Homo sapiens TMEM55A (Type 2 phosphatidylinositol 4,5-bisphosphate 4-phosphatase)

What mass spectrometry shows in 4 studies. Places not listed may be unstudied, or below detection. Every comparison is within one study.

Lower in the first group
  human Ff-I01 iPSCs differentiated into hepatocyte-like cells in 2D culture; day 4 of differentiation vs day 0 iPSCs: 3.4× (n=2)
  human Ff-I01 iPSCs differentiated into hepatocyte-like cells in 2D culture; day 7 of differentiation vs day 0 iPSCs: 2.4× (n=3)
  human Ff-I01 iPSCs differentiated into hepatocyte-like cells in 2D culture; day 9 of differentiation vs day 0 iPSCs: 2.1× (n=3)
  human Ff-I01 iPSCs differentiated into hepatocyte-like cells in 2D culture; day 11 of differentiation vs day 0 iPSCs: 2.8× (n=3); this study has 3 more such comparisons

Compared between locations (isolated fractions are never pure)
  Homo sapiens CD4+ T cells; membrane/organelle fraction vs cytosol, resting cells: 3.4× higher (n=3)

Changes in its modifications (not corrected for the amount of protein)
  S47 phosphorylation (E5RIY0): human skin-derived mast cells cultured from skin; SCF (30 min) vs untreated: quantified only in SCF 30 min (n=3)
  S47 phosphorylation (E5RIY0): human skin-derived mast cells cultured from foreskin tissue; SCF (30 min) vs untreated: quantified only in SCF 30 min (n=3)
  T22 phosphorylation (E5RJC2): human HCT116 cells; Salmonella infection (30 min) vs uninfected: 2.2× higher (n=3)